Tgap1 – GTPase activating protein testicular GAP1, Rattus norvegicus [A0A0G2K665]

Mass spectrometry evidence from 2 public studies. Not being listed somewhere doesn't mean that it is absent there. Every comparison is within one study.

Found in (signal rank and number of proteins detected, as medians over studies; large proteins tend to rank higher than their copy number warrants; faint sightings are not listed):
• spermatids — rank 1100 of 4200 (1 study)
• spermatocytes — rank 1600 of 4300 (1 study)

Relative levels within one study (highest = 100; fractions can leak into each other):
• skeletal muscle 100, testis 23